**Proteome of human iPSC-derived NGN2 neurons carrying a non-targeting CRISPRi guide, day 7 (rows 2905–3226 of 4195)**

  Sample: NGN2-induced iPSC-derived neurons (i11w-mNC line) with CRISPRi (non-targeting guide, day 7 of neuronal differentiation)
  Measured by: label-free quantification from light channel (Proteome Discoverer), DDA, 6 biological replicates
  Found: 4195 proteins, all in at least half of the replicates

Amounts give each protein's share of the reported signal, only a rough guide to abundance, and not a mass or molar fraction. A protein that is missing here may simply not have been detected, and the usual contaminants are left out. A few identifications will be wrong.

2905. PDXDC1 | 11 ppm
2906. RRP1 | 11 ppm
2907. SEC11C | 11 ppm
2908. NDC1 | 11 ppm
2909. PANK2 | 11 ppm
2910. NF1 | 11 ppm
2911. HAT1 | 11 ppm
2912. NOC3L | 11 ppm
2913. AGTPBP1 | 11 ppm
2914. SSU72 | 11 ppm
2915. WRNIP1 | 11 ppm
2916. EFR3B | 11 ppm
2917. PPP2R5C | 11 ppm
2918. TMEM35A | 11 ppm
2919. GNB4 | 11 ppm
2920. OSBP2 | 11 ppm
2921. EEFSEC | 11 ppm
2922. PIK3C2B | 11 ppm
2923. COA7 | 11 ppm
2924. C19orf53 | 11 ppm
2925. GOLPH3 | 11 ppm
2926. PCID2 | 11 ppm
2927. EFL1 | 11 ppm
2928. UXS1 | 11 ppm
2929. COA3 | 11 ppm
2930. SENP3 | 11 ppm
2931. SULT4A1 | 11 ppm
2932. FMN2 | 11 ppm
2933. RAB9A | 11 ppm
2934. COQ6 | 11 ppm
2935. BCAP29 | 11 ppm
2936. COX6B1 | 11 ppm
2937. MORF4L1 | 11 ppm
2938. RNF214 | 11 ppm
2939. PTDSS1 | 11 ppm
2940. ACOX1 | 11 ppm
2941. YEATS4 | 11 ppm
2942. RBM3 | 11 ppm
2943. DMWD | 11 ppm
2944. APLP2 | 11 ppm
2945. ZC3H11A | 11 ppm
2946. POLR3D | 11 ppm
2947. ROR2 | 11 ppm
2948. CAMSAP3 | 11 ppm
2949. SYT11 | 11 ppm
2950. DUT | 11 ppm
2951. ARPC1B | 11 ppm
2952. ADGRA3 | 11 ppm
2953. FOXK1 | 11 ppm
2954. ARHGAP21 | 11 ppm
2955. ASPH | 11 ppm
2956. GGT7 | 11 ppm
2957. TRIM24 | 11 ppm
2958. WDR4 | 11 ppm
2959. CYTH2 | 10 ppm
2960. NHP2 | 10 ppm
2961. CAMLG | 10 ppm
2962. GSTK1 | 10 ppm
2963. SLC1A5 | 10 ppm
2964. TMEM70 | 10 ppm
2965. IGF1R | 10 ppm
2966. KATNB1 | 10 ppm
2967. KIAA0930 | 10 ppm
2968. ILVBL | 10 ppm
2969. UBE2Q1 | 10 ppm
2970. ACSS2 | 10 ppm
2971. EHMT2 | 10 ppm
2972. MECR | 10 ppm
2973. ARHGAP17 | 10 ppm
2974. GBE1 | 10 ppm
2975. TMEM120B | 10 ppm
2976. SPTLC1 | 10 ppm
2977. EPHB3 | 10 ppm
2978. ONECUT2 | 10 ppm
2979. TMEM63B | 10 ppm
2980. DNAJC19 | 10 ppm
2981. YTHDF1 | 10 ppm
2982. PGP | 10 ppm
2983. TPM1 | 10 ppm
2984. GPM6A | 10 ppm
2985. ANKRD17 | 10 ppm
2986. CNOT9 | 10 ppm
2987. UBLCP1 | 10 ppm
2988. LGALSL | 10 ppm
2989. ALDH1A1 | 10 ppm
2990. HRAS | 10 ppm
2991. MRPS14 | 10 ppm
2992. GIT2 | 10 ppm
2993. MPHOSPH10 | 10 ppm
2994. VEZT | 10 ppm
2995. PAF1 | 10 ppm
2996. EIF1 | 10 ppm
2997. LEO1 | 10 ppm
2998. CAPG | 10 ppm
2999. RABIF | 10 ppm
3000. GFUS | 10 ppm
3001. BDH2 | 10 ppm
3002. ERI3 | 10 ppm
3003. CSRP1 | 10 ppm
3004. SMARCD2 | 10 ppm
3005. POLR2K | 9.9 ppm
3006. EDC3 | 9.9 ppm
3007. SUPT4H1 | 9.9 ppm
3008. CHN1 | 9.9 ppm
3009. POLR1E | 9.9 ppm
3010. NDUFB3 | 9.9 ppm
3011. TRAPPC1 | 9.8 ppm
3012. MBOAT7 | 9.8 ppm
3013. SCAF1 | 9.8 ppm
3014. ADAM9 | 9.8 ppm
3015. NAGA | 9.8 ppm
3016. AGO1 | 9.8 ppm
3017. LZIC | 9.8 ppm
3018. OSBPL6 | 9.8 ppm
3019. CASTOR1 | 9.7 ppm
3020. LDLR | 9.7 ppm
3021. RP2 | 9.7 ppm
3022. PSME4 | 9.6 ppm
3023. GFM2 | 9.6 ppm
3024. MPG | 9.6 ppm
3025. MOB3A | 9.6 ppm
3026. BYSL | 9.6 ppm
3027. PTDSS2 | 9.6 ppm
3028. SRPK1 | 9.5 ppm
3029. GTF3C2 | 9.5 ppm
3030. FAM210A | 9.5 ppm
3031. NDUFAF4 | 9.5 ppm
3032. FOXRED1 | 9.5 ppm
3033. ERCC1 | 9.5 ppm
3034. TSPAN13 | 9.5 ppm
3035. AKAP1 | 9.5 ppm
3036. LRWD1 | 9.4 ppm
3037. NAA35 | 9.4 ppm
3038. AUP1 | 9.4 ppm
3039. B3GAT3 | 9.4 ppm
3040. TRNT1 | 9.4 ppm
3041. TOM1 | 9.4 ppm
3042. NCK1 | 9.3 ppm
3043. XPC | 9.3 ppm
3044. COX20 | 9.3 ppm
3045. PDCL3 | 9.3 ppm
3046. POLR2G | 9.3 ppm
3047. MAD1L1 | 9.3 ppm
3048. ATP9A | 9.3 ppm
3049. CRBN | 9.3 ppm
3050. WNK3 | 9.3 ppm
3051. ZFYVE1 | 9.3 ppm
3052. TLE1 | 9.3 ppm
3053. GOSR2 | 9.2 ppm
3054. PCYT2 | 9.2 ppm
3055. RAB12 | 9.2 ppm
3056. SLC4A1AP | 9.2 ppm
3057. SLC12A2 | 9.2 ppm
3058. DENND10 | 9.2 ppm
3059. RUFY2 | 9.2 ppm
3060. NPTX2 | 9.2 ppm
3061. VPS53 | 9.2 ppm
3062. PREPL | 9.1 ppm
3063. CCDC43 | 9.1 ppm
3064. CDK1 | 9.1 ppm
3065. WDR33 | 9.1 ppm
3066. LYAR | 9.1 ppm
3067. TRIM33 | 9.1 ppm
3068. TP53RK | 9 ppm
3069. CDK17 | 9 ppm
3070. MADD | 9 ppm
3071. SNAP29 | 8.9 ppm
3072. WDR70 | 8.9 ppm
3073. ANKS1A | 8.9 ppm
3074. MAPK7 | 8.9 ppm
3075. MRPL41 | 8.9 ppm
3076. ILK | 8.9 ppm
3077. SERPINI1 | 8.9 ppm
3078. MAP2K7 | 8.9 ppm
3079. VPS41 | 8.9 ppm
3080. AIDA | 8.9 ppm
3081. STX5 | 8.8 ppm
3082. ARRB1 | 8.8 ppm
3083. CDKN1B | 8.8 ppm
3084. DNAAF5 | 8.8 ppm
3085. EPPK1 | 8.8 ppm
3086. PEA15 | 8.8 ppm
3087. DDX50 | 8.8 ppm
3088. RCL1 | 8.8 ppm
3089. CWC15 | 8.8 ppm, detected in 5 of 6
3090. MTFR1L | 8.8 ppm
3091. CHMP6 | 8.8 ppm
3092. CERT1 | 8.7 ppm
3093. LTN1 | 8.7 ppm
3094. RSL24D1 | 8.7 ppm
3095. MIX23 | 8.7 ppm
3096. STXBP3 | 8.7 ppm
3097. SLC12A7 | 8.7 ppm
3098. ARL2BP | 8.7 ppm
3099. ABRAXAS2 | 8.6 ppm
3100. SYNRG | 8.6 ppm
3101. IFIT5 | 8.6 ppm
3102. IGBP1 | 8.5 ppm
3103. ITFG1 | 8.5 ppm
3104. BDNF | 8.5 ppm
3105. SPRYD4 | 8.5 ppm
3106. CMSS1 | 8.5 ppm
3107. SMYD3 | 8.4 ppm
3108. MAIP1 | 8.4 ppm
3109. ZNF329 | 8.4 ppm
3110. MTX3 | 8.4 ppm
3111. SMN1 | 8.4 ppm
3112. THOC5 | 8.4 ppm
3113. ARMC8 | 8.4 ppm
3114. MAGT1 | 8.4 ppm
3115. PPOX | 8.4 ppm
3116. BAZ2B | 8.4 ppm
3117. AS3MT | 8.4 ppm
3118. OSBPL9 | 8.4 ppm
3119. ZC3H18 | 8.4 ppm
3120. NECTIN2 | 8.4 ppm
3121. INTS7 | 8.3 ppm
3122. NHERF1 | 8.3 ppm
3123. MED20 | 8.3 ppm
3124. NVL | 8.3 ppm
3125. TBCE | 8.3 ppm
3126. UBR5 | 8.3 ppm, detected in 5 of 6
3127. CHCHD6 | 8.3 ppm
3128. PMEL | 8.3 ppm
3129. MDC1 | 8.3 ppm
3130. NGFR | 8.2 ppm
3131. ARSA | 8.2 ppm
3132. SMC4 | 8.2 ppm
3133. PBX1 | 8.2 ppm
3134. COASY | 8.2 ppm
3135. NAA25 | 8.2 ppm
3136. ABAT | 8.2 ppm
3137. KCNB2 | 8.2 ppm
3138. KNOP1 | 8.2 ppm
3139. CAMK2G | 8.2 ppm
3140. SERPINB1 | 8.2 ppm
3141. STAG1 | 8.1 ppm
3142. PRKAA1 | 8.1 ppm
3143. PPP1R11 | 8.1 ppm
3144. CHMP7 | 8.1 ppm
3145. MRPL2 | 8.1 ppm
3146. FIP1L1 | 8 ppm
3147. RAB33A | 8 ppm
3148. TPRKB | 8 ppm
3149. NLGN4X | 8 ppm
3150. CYGB | 8 ppm
3151. WNK2 | 8 ppm
3152. MRPL55 | 7.9 ppm
3153. TFIP11 | 7.9 ppm
3154. UBE2Z | 7.9 ppm
3155. GSTA4 | 7.9 ppm
3156. PIGS | 7.9 ppm
3157. TCP11L1 | 7.9 ppm
3158. MAP2K3 | 7.8 ppm
3159. LRFN1 | 7.8 ppm
3160. DNM1L | 7.8 ppm
3161. COMMD2 | 7.8 ppm
3162. CACNB1 | 7.8 ppm
3163. CNOT3 | 7.7 ppm
3164. INPP1 | 7.7 ppm
3165. SPNS1 | 7.7 ppm
3166. UTP11 | 7.7 ppm
3167. ELAC2 | 7.7 ppm
3168. GOPC | 7.7 ppm
3169. PAXBP1 | 7.7 ppm
3170. CLCN3 | 7.7 ppm
3171. STK4 | 7.7 ppm
3172. TBCK | 7.7 ppm
3173. NEMF | 7.7 ppm
3174. DLG1 | 7.6 ppm
3175. PLOD1 | 7.6 ppm
3176. SLC18A3 | 7.6 ppm
3177. GDE1 | 7.6 ppm
3178. KIAA0513 | 7.6 ppm
3179. KSR1 | 7.6 ppm
3180. ZC3H15 | 7.6 ppm
3181. RAPGEF1 | 7.6 ppm
3182. EVI5L | 7.6 ppm
3183. JMJD6 | 7.5 ppm
3184. LSM3 | 7.5 ppm
3185. DVL3 | 7.5 ppm
3186. SDHD | 7.5 ppm
3187. REPS1 | 7.5 ppm
3188. MAGED4 | 7.4 ppm
3189. PIP4K2C | 7.4 ppm
3190. FNTB | 7.4 ppm
3191. POFUT1 | 7.4 ppm
3192. TXNL4A | 7.4 ppm
3193. BRCC3 | 7.4 ppm
3194. DDX52 | 7.4 ppm
3195. POP4 | 7.4 ppm
3196. MAP3K7 | 7.4 ppm
3197. SUMF2 | 7.4 ppm
3198. STK32C | 7.3 ppm
3199. SEMA4D | 7.3 ppm
3200. DISP2 | 7.3 ppm
3201. SDSL | 7.3 ppm
3202. NISCH | 7.3 ppm
3203. B4GAT1 | 7.2 ppm
3204. SNRNP27 | 7.2 ppm
3205. NSD3 | 7.2 ppm
3206. AMPH | 7.2 ppm
3207. RFC5 | 7.2 ppm
3208. PRUNE1 | 7.2 ppm
3209. HOOK3 | 7.2 ppm
3210. PRKAR1A | 7.2 ppm
3211. GSTT2B | 7.2 ppm
3212. CYRIA | 7.2 ppm
3213. UBXN4 | 7.2 ppm
3214. IAH1 | 7.1 ppm, detected in 5 of 6
3215. ATAD3B | 7.1 ppm
3216. RSU1 | 7.1 ppm
3217. SAP30BP | 7.1 ppm
3218. DNAJC10 | 7.1 ppm
3219. DNAJB4 | 7.1 ppm
3220. RABGEF1 | 7.1 ppm
3221. RSBN1 | 7.1 ppm
3222. AHCTF1 | 7.1 ppm
3223. MINDY3 | 7.1 ppm
3224. FAM118B | 7.1 ppm
3225. ZW10 | 7 ppm
3226. TELO2 | 7 ppm